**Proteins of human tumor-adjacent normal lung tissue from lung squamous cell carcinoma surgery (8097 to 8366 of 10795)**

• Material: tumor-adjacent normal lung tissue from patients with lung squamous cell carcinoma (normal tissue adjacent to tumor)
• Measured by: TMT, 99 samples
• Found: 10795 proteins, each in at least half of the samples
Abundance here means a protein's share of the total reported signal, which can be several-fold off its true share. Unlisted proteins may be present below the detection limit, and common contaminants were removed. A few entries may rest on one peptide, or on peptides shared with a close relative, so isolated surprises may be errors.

8097. CERS6 – Ceramide synthase 6; 4.6 ppm
8098. CETP – Cholesteryl ester transfer protein; 4.6 ppm
8099. DAPL1 – Death-associated protein-like 1; 4.6 ppm
8100. PTGS2 – Prostaglandin G/H synthase 2; 4.6 ppm
8101. NFASC – Neurofascin; 4.5 ppm
8102. CAPN15 – Calpain-15; 4.5 ppm
8103. GLIPR1 – Glioma pathogenesis-related protein 1; 4.5 ppm
8104. FANCI – Fanconi anemia group I protein; 4.5 ppm
8105. SSH2 – Protein phosphatase Slingshot homolog 2; 4.5 ppm
8106. RAB42 – Ras-related protein Rab-42; 4.5 ppm
8107. TFB1M – Dimethyladenosine transferase 1, mitochondrial; 4.5 ppm
8108. SP140L – Nuclear body protein SP140-like protein; 4.5 ppm
8109. LIN54 – Protein lin-54 homolog; 4.5 ppm
8110. GUF1 – Translation factor GUF1, mitochondrial; 4.5 ppm
8111. FRRS1 – Ferric-chelate reductase 1; 4.5 ppm
8112. JUN – Transcription factor Jun; 4.5 ppm
8113. NAA38 – N-alpha-acetyltransferase 38, NatC auxiliary subunit; 4.5 ppm
8114. NLRP1 – NACHT, LRR and PYD domains-containing protein 1; 4.5 ppm
8115. MRFAP1 – MORF4 family-associated protein 1; 4.5 ppm
8116. POMK – Protein O-mannose kinase; 4.5 ppm
8117. KAT6A – Histone acetyltransferase KAT6A; 4.5 ppm
8118. PLK1 – Serine/threonine-protein kinase PLK1; 4.5 ppm
8119. IFT43 – Intraflagellar transport protein 43 homolog; 4.5 ppm
8120. USP12 – Ubiquitin carboxyl-terminal hydrolase 12; 4.5 ppm
8121. SPC25 – Kinetochore protein Spc25; 4.5 ppm
8122. KIRREL1 – Kin of IRRE-like protein 1; 4.5 ppm
8123. MED7 – Mediator of RNA polymerase II transcription subunit 7; 4.5 ppm
8124. IGKV1-8 – Immunoglobulin kappa variable 1-8; 4.5 ppm
8125. SYDE1 – Rho GTPase-activating protein SYDE1; 4.5 ppm
8126. PYHIN1 – Pyrin and HIN domain-containing protein 1; 4.5 ppm
8127. ATG4A – Cysteine protease ATG4A; 4.5 ppm
8128. IGHE – Immunoglobulin heavy constant epsilon; 4.5 ppm
8129. JPH2 – Junctophilin-2; 4.5 ppm
8130. OXLD1 – Oxidoreductase-like domain-containing protein 1; 4.4 ppm
8131. BICD1 – Protein bicaudal D homolog 1; 4.4 ppm
8132. DNAL4 – Dynein axonemal light chain 4; 4.4 ppm
8133. CCDC32 – Coiled-coil domain-containing protein 32; 4.4 ppm
8134. TLE1 – Transducin-like enhancer protein 1; 4.4 ppm
8135. RARRES1 – Retinoic acid receptor responder protein 1; 4.4 ppm
8136. FSTL5 – Follistatin-related protein 5; 4.4 ppm
8137. LOXL4 – Lysyl oxidase homolog 4; 4.4 ppm
8138. PRMT2 – Protein arginine N-methyltransferase 2; 4.4 ppm
8139. KIF15 – Kinesin-like protein KIF15; 4.4 ppm
8140. EPHA2 – Ephrin type-A receptor 2; 4.4 ppm
8141. CAPN9 – Calpain-9; 4.4 ppm
8142. N4BP2 – NEDD4-binding protein 2; 4.4 ppm
8143. CXCL14 – C-X-C motif chemokine 14; 4.4 ppm
8144. CEP152 – Centrosomal protein of 152 kDa; 4.4 ppm
8145. ZNF281 – Zinc finger protein 281; 4.4 ppm
8146. AP1S3 – AP-1 complex subunit sigma-3; 4.4 ppm
8147. TNFRSF14 – Tumor necrosis factor receptor superfamily member 14; 4.4 ppm
8148. TANGO6 – Transport and Golgi organization protein 6 homolog; 4.4 ppm
8149. MED21 – Mediator of RNA polymerase II transcription subunit 21; 4.4 ppm
8150. IGKV1-17 – Immunoglobulin kappa variable 1-17; 4.4 ppm
8151. BTBD1 – BTB/POZ domain-containing protein 1; 4.4 ppm
8152. KATNIP – Katanin-interacting protein; 4.4 ppm
8153. NDUFA1 – NADH dehydrogenase [ubiquinone] 1 alpha subcomplex subunit 1; 4.4 ppm
8154. MYZAP – Myocardial zonula adherens protein; 4.4 ppm
8155. VLDLR – Very low-density lipoprotein receptor; 4.4 ppm
8156. ABHD17B – Alpha/beta hydrolase domain-containing protein 17B; 4.4 ppm
8157. MAN2A2 – Alpha-mannosidase 2x; 4.4 ppm
8158. SPATA2 – Spermatogenesis-associated protein 2; 4.4 ppm
8159. BICRA – BRD4-interacting chromatin-remodeling complex-associated protein; 4.4 ppm
8160. SULT1E1 – Sulfotransferase 1E1; 4.4 ppm
8161. CFTR – Cystic fibrosis transmembrane conductance regulator; 4.4 ppm
8162. ADH1A – Alcohol dehydrogenase 1A; 4.4 ppm
8163. MED13L – Mediator of RNA polymerase II transcription subunit 13-like; 4.4 ppm
8164. EPHA4 – Ephrin type-A receptor 4; 4.3 ppm
8165. EDEM2 – ER degradation-enhancing alpha-mannosidase-like protein 2; 4.3 ppm
8166. LACC1 – Purine nucleoside phosphorylase LACC1; 4.3 ppm
8167. MLLT6 – Protein AF-17; 4.3 ppm
8168. ADAMDEC1 – ADAM DEC1; 4.3 ppm
8169. KIF1A – Kinesin-like protein KIF1A; 4.3 ppm
8170. MTO1 – 5-taurinomethyluridine-[tRNA] synthase subunit MTO1, mitochondrial; 4.3 ppm
8171. ULK1 – Serine/threonine-protein kinase ULK1; 4.3 ppm
8172. MTARC1 – Mitochondrial amidoxime-reducing component 1; 4.3 ppm
8173. CERCAM – Inactive glycosyltransferase 25 family member 3; 4.3 ppm
8174. FHIP1A – FHF complex subunit HOOK-interacting protein 1A; 4.3 ppm
8175. FCF1 – rRNA-processing protein FCF1 homolog; 4.3 ppm
8176. SENP2 – Sentrin-specific protease 2; 4.3 ppm
8177. ALKBH8 – tRNA (carboxymethyluridine(34)-5-O)-methyltransferase ALKBH8; 4.3 ppm
8178. SLC6A4 – Sodium-dependent serotonin transporter; 4.3 ppm
8179. PFKFB4 – 6-phosphofructo-2-kinase/fructose-2,6-bisphosphatase 4; 4.3 ppm
8180. CD300LF – CMRF35-like molecule 1; 4.3 ppm
8181. PCDH12 – Protocadherin-12; 4.3 ppm
8182. IGKV1D-16 – Immunoglobulin kappa variable 1D-16; 4.3 ppm
8183. PIGX – GPI alpha-1,4-mannosyltransferase I, stabilizing subunit; 4.3 ppm
8184. IGHV1-45 – Immunoglobulin heavy variable 1-45; 4.3 ppm
8185. KDM2B – Lysine-specific demethylase 2B; 4.3 ppm
8186. HLA-DMB – HLA class II histocompatibility antigen, DM beta chain; 4.3 ppm
8187. EEF1AKMT1 – EEF1A lysine methyltransferase 1; 4.3 ppm
8188. EEPD1 – Endonuclease/exonuclease/phosphatase family domain-containing protein 1; 4.3 ppm
8189. ROMO1 – Reactive oxygen species modulator 1; 4.3 ppm
8190. BBS9 – Protein PTHB1; 4.3 ppm
8191. GAS2L1 – GAS2-like protein 1; 4.3 ppm
8192. KTI12 – Protein KTI12 homolog; 4.3 ppm
8193. ATR – Serine/threonine-protein kinase ATR; 4.3 ppm
8194. MTFR1 – Mitochondrial fission regulator 1; 4.3 ppm
8195. SERPINI1 – Neuroserpin; 4.3 ppm
8196. MEGF8 – Multiple epidermal growth factor-like domains protein 8; 4.3 ppm
8197. KMT5C – Histone-lysine N-methyltransferase KMT5C; 4.3 ppm
8198. TMEM134 – Transmembrane protein 134; 4.3 ppm
8199. FST – Follistatin; 4.3 ppm
8200. DTX2 – Probable E3 ubiquitin-protein ligase DTX2; 4.3 ppm
8201. GZMK – Granzyme K; 4.3 ppm
8202. NOP53 – Ribosome biogenesis protein NOP53; 4.3 ppm
8203. USB1 – U6 snRNA phosphodiesterase 1; 4.3 ppm
8204. SIGLEC7 – Sialic acid-binding Ig-like lectin 7; 4.2 ppm
8205. CHAF1B – Chromatin assembly factor 1 subunit B; 4.2 ppm
8206. RIC8B – Chaperone Ric-8B; 4.2 ppm
8207. YIPF2 – Protein YIPF2; 4.2 ppm
8208. MOB3C – MOB kinase activator 3C; 4.2 ppm
8209. NR2F6 – Nuclear receptor subfamily 2 group F member 6; 4.2 ppm
8210. CXCL13 – C-X-C motif chemokine 13; 4.2 ppm
8211. CNKSR1 – Connector enhancer of kinase suppressor of ras 1; 4.2 ppm
8212. TMEM102 – Transmembrane protein 102; 4.2 ppm
8213. SEL1L3 – Protein sel-1 homolog 3; 4.2 ppm
8214. ARL5A – ADP-ribosylation factor-like protein 5A; 4.2 ppm
8215. METTL15 – 12S rRNA N(4)-cytidine methyltransferase METTL15; 4.2 ppm
8216. TNFRSF17 – Tumor necrosis factor receptor superfamily member 17; 4.2 ppm
8217. FMC1 – Protein FMC1 homolog; 4.2 ppm
8218. RHBDD3 – Rhomboid domain-containing protein 3; 4.2 ppm
8219. NDUFAF6 – NADH dehydrogenase (ubiquinone) complex I, assembly factor 6; 4.2 ppm
8220. CLCA4 – Calcium-activated chloride channel regulator 4; 4.2 ppm
8221. RAB30 – Ras-related protein Rab-30; 4.2 ppm
8222. ZNF462 – Zinc finger protein 462; 4.2 ppm
8223. WDR53 – WD repeat-containing protein 53; 4.2 ppm
8224. PHETA1 – Sesquipedalian-1; 4.2 ppm
8225. MTFMT – Methionyl-tRNA formyltransferase, mitochondrial; 4.2 ppm
8226. MCEMP1 – Mast cell-expressed membrane protein 1; 4.2 ppm
8227. ASXL2 – Putative Polycomb group protein ASXL2; 4.2 ppm
8228. FEM1B – Protein fem-1 homolog B; 4.2 ppm
8229. PNMA8B – Paraneoplastic antigen-like protein 8B; 4.2 ppm
8230. FCGR2A – Low affinity immunoglobulin gamma Fc region receptor II-a; 4.2 ppm
8231. SEMA4C – Semaphorin-4C; 4.2 ppm
8232. ZFP64 – Zinc finger protein 64; 4.2 ppm
8233. DACH1 – Dachshund homolog 1; 4.2 ppm
8234. CCDC85B – Coiled-coil domain-containing protein 85B; 4.2 ppm
8235. ANKRD39 – Ankyrin repeat domain-containing protein 39; 4.2 ppm
8236. ALKBH7 – Alpha-ketoglutarate-dependent dioxygenase alkB homolog 7, mitochondrial; 4.2 ppm
8237. MYCT1 – Myc target protein 1; 4.2 ppm
8238. CD33 – Myeloid cell surface antigen CD33; 4.2 ppm
8239. BCL7B – B-cell CLL/lymphoma 7 protein family member B; 4.2 ppm
8240. MZT2B – Mitotic-spindle organizing protein 2B; 4.2 ppm
8241. C18orf21 – UPF0711 protein C18orf21; 4.2 ppm
8242. SDS – L-serine dehydratase/L-threonine deaminase; 4.2 ppm
8243. CASZ1 – Zinc finger protein castor homolog 1; 4.2 ppm
8244. RPAIN – RPA-interacting protein; 4.2 ppm
8245. FNTB – Protein farnesyltransferase subunit beta; 4.2 ppm
8246. DNAAF2 – Protein kintoun; 4.2 ppm
8247. SFT2D2 – Vesicle transport protein SFT2B; 4.2 ppm
8248. TMC6 – Transmembrane channel-like protein 6; 4.2 ppm
8249. CD79A – B-cell antigen receptor complex-associated protein alpha chain; 4.2 ppm
8250. DPH7 – Diphthine methyltransferase; 4.1 ppm
8251. FHIP2B – FHF complex subunit HOOK-interacting protein 2B; 4.1 ppm
8252. SLC2A13 – Proton myo-inositol cotransporter; 4.1 ppm
8253. COX7A1 – Cytochrome c oxidase subunit 7A1, mitochondrial; 4.1 ppm
8254. DNAJC25 – DnaJ homolog subfamily C member 25; 4.1 ppm
8255. AASDH – Beta-alanine-activating enzyme; 4.1 ppm
8256. PYROXD1 – Pyridine nucleotide-disulfide oxidoreductase domain-containing protein 1; 4.1 ppm
8257. ZBTB11 – Zinc finger and BTB domain-containing protein 11; 4.1 ppm
8258. TMEM51 – Transmembrane protein 51; 4.1 ppm
8259. FBXO28 – F-box only protein 28; 4.1 ppm
8260. ENSG00000147889; 4.1 ppm
8261. LYRM1 – LYR motif-containing protein 1; 4.1 ppm
8262. FURIN – Furin; 4.1 ppm
8263. ENSG00000270472; 4.1 ppm
8264. HIGD2A – HIG1 domain family member 2A, mitochondrial; 4.1 ppm
8265. RNF166 – E3 ubiquitin-protein ligase RNF166; 4.1 ppm
8266. LGSN – Lengsin; 4.1 ppm
8267. NAF1 – H/ACA ribonucleoprotein complex non-core subunit NAF1; 4.1 ppm
8268. SEMA3F – Semaphorin-3F; 4.1 ppm
8269. VMA21 – Vacuolar ATPase assembly integral membrane protein VMA21; 4.1 ppm
8270. JAML – Junctional adhesion molecule-like; 4.1 ppm
8271. MRNIP – MRN complex-interacting protein; 4.1 ppm
8272. STON1 – Stonin-1; 4.1 ppm
8273. LILRB2 – Leukocyte immunoglobulin-like receptor subfamily B member 2; 4.1 ppm
8274. CYB561 – Transmembrane ascorbate-dependent reductase CYB561; 4.1 ppm
8275. MTRF1 – Peptide chain release factor 1, mitochondrial; 4.1 ppm
8276. C15orf39 – Uncharacterized protein C15orf39; 4.1 ppm
8277. SPINDOC – Spindlin interactor and repressor of chromatin-binding protein; 4.1 ppm
8278. NSUN6 – tRNA (cytosine(72)-C(5))-methyltransferase NSUN6; 4.1 ppm
8279. ELOVL5 – Very long chain fatty acid elongase 5; 4.1 ppm
8280. TLK1 – Serine/threonine-protein kinase tousled-like 1; 4.1 ppm
8281. RTL8C – Retrotransposon Gag-like protein 8C; 4.1 ppm
8282. USP33 – Ubiquitin carboxyl-terminal hydrolase 33; 4.1 ppm
8283. MMP3 – Stromelysin-1; 4.1 ppm
8284. SIX5 – Homeobox protein SIX5; 4.1 ppm
8285. PEX11A – Peroxisomal membrane protein 11A; 4.1 ppm
8286. BMAL1 – Basic helix-loop-helix ARNT-like protein 1; 4.1 ppm
8287. CD72 – B-cell differentiation antigen CD72; 4.1 ppm
8288. PRKG2 – cGMP-dependent protein kinase 2; 4.1 ppm
8289. TMEM101 – Transmembrane protein 101; 4.1 ppm
8290. BTN3A2 – Butyrophilin subfamily 3 member A2; 4.1 ppm
8291. C1QTNF5 – Complement C1q tumor necrosis factor-related protein 5; 4.1 ppm
8292. TBX4 – T-box transcription factor TBX4; 4.1 ppm
8293. RNF138 – E3 ubiquitin-protein ligase RNF138; 4.1 ppm
8294. TM7SF3 – Transmembrane 7 superfamily member 3; 4.1 ppm
8295. ANKRD42 – Ankyrin repeat domain-containing protein 42; 4.1 ppm
8296. DCAF10 – DDB1- and CUL4-associated factor 10; 4.1 ppm
8297. F7 – Coagulation factor VII; 4.1 ppm
8298. EFCAB7 – EF-hand calcium-binding domain-containing protein 7; 4 ppm
8299. POLI – DNA polymerase iota; 4 ppm
8300. UBN2 – Ubinuclein-2; 4 ppm
8301. RAMP3 – Receptor activity-modifying protein 3; 4 ppm
8302. ENTR1 – Endosome-associated-trafficking regulator 1; 4 ppm
8303. MAFF – Transcription factor MafF; 4 ppm
8304. SS18L1 – Calcium-responsive transactivator; 4 ppm
8305. MRM1 – rRNA methyltransferase 1, mitochondrial; 4 ppm
8306. HRC – Sarcoplasmic reticulum histidine-rich calcium-binding protein; 4 ppm
8307. HAUS8 – HAUS augmin-like complex subunit 8; 4 ppm
8308. MRPS21 – Small ribosomal subunit protein bS21m; 4 ppm
8309. ERAL1 – GTPase Era, mitochondrial; 4 ppm
8310. B4GAT1 – Beta-1,4-glucuronyltransferase 1; 4 ppm
8311. ZNHIT1 – Zinc finger HIT domain-containing protein 1; 4 ppm
8312. ITGA11 – Integrin alpha-11; 4 ppm
8313. MAPKAPK5 – MAP kinase-activated protein kinase 5; 4 ppm
8314. EIF5A2 – Eukaryotic translation initiation factor 5A-2; 4 ppm
8315. CABLES1 – CDK5 and ABL1 enzyme substrate 1; 4 ppm
8316. LRRK1 – Leucine-rich repeat serine/threonine-protein kinase 1; 4 ppm
8317. KLF16 – Krueppel-like factor 16; 4 ppm
8318. HIC1 – Hypermethylated in cancer 1 protein; 4 ppm
8319. ERF – ETS domain-containing transcription factor ERF; 4 ppm
8320. GLRX2 – Glutaredoxin-2, mitochondrial; 4 ppm
8321. ABHD13 – Protein ABHD13; 4 ppm
8322. ZGPAT – Zinc finger CCCH-type with G patch domain-containing protein; 4 ppm
8323. GTPBP10 – GTP-binding protein 10; 4 ppm
8324. CCSER2 – Serine-rich coiled-coil domain-containing protein 2; 4 ppm
8325. TPST2 – Protein-tyrosine sulfotransferase 2; 4 ppm
8326. P4HTM – Transmembrane prolyl 4-hydroxylase; 4 ppm
8327. SLC7A7 – Y+L amino acid transporter 1; 4 ppm
8328. TRAF3 – TNF receptor-associated factor 3; 4 ppm
8329. ZNF655 – Zinc finger protein 655; 4 ppm
8330. PIGQ – Phosphatidylinositol N-acetylglucosaminyltransferase subunit Q; 4 ppm
8331. CFAP418 – Cilia- and flagella-associated protein 418; 4 ppm
8332. CDKL5 – Cyclin-dependent kinase-like 5; 4 ppm
8333. MTERF3 – Transcription termination factor 3, mitochondrial; 4 ppm
8334. TRAK2 – Trafficking kinesin-binding protein 2; 4 ppm
8335. EPB41L4B – Band 4.1-like protein 4B; 4 ppm
8336. CCDC102B – Coiled-coil domain-containing protein 102B; 4 ppm
8337. KLHL42 – Kelch-like protein 42; 4 ppm
8338. TGFBR3 – Transforming growth factor beta receptor type 3; 4 ppm
8339. NME6 – Nucleoside diphosphate kinase 6; 3.9 ppm
8340. MSL2 – E3 ubiquitin-protein ligase MSL2; 3.9 ppm
8341. VEGFC – Vascular endothelial growth factor C; 3.9 ppm
8342. ETNK1 – Ethanolamine kinase 1; 3.9 ppm
8343. PIGN – GPI ethanolamine phosphate transferase 1; 3.9 ppm
8344. MGAM – Maltase-glucoamylase; 3.9 ppm
8345. KIF23 – Kinesin-like protein KIF23; 3.9 ppm
8346. TEFM – Transcription elongation factor, mitochondrial; 3.9 ppm
8347. KLHL20 – Kelch-like protein 20; 3.9 ppm
8348. GTPBP2 – GTP-binding protein 2; 3.9 ppm
8349. SELENON – Selenoprotein N; 3.9 ppm
8350. ZWINT – Outer kinetochore KNL1 complex subunit ZWINT; 3.9 ppm
8351. B9D2 – B9 domain-containing protein 2; 3.9 ppm
8352. STARD3NL – STARD3 N-terminal-like protein; 3.9 ppm
8353. MBD4 – Methyl-CpG-binding domain protein 4; 3.9 ppm
8354. ABITRAM – Protein Abitram; 3.9 ppm
8355. SLC25A10 – Mitochondrial dicarboxylate carrier; 3.9 ppm
8356. PCSK6 – Proprotein convertase subtilisin/kexin type 6; 3.9 ppm
8357. PRICKLE2 – Prickle-like protein 2; 3.9 ppm
8358. TMCC1 – Transmembrane and coiled-coil domains protein 1; 3.9 ppm
8359. ATAD2B – ATPase family AAA domain-containing protein 2B; 3.9 ppm
8360. BCOR – BCL-6 corepressor; 3.9 ppm
8361. RPP14 – Ribonuclease P protein subunit p14; 3.9 ppm
8362. CDH6 – Cadherin-6; 3.9 ppm
8363. SETDB2 – Histone-lysine N-methyltransferase SETDB2; 3.9 ppm
8364. TRIM11 – E3 ubiquitin-protein ligase TRIM11; 3.9 ppm
8365. LRCH2 – Leucine-rich repeat and calponin homology domain-containing protein 2; 3.9 ppm
8366. WRN – Bifunctional 3'-5' exonuclease/ATP-dependent helicase WRN; 3.9 ppm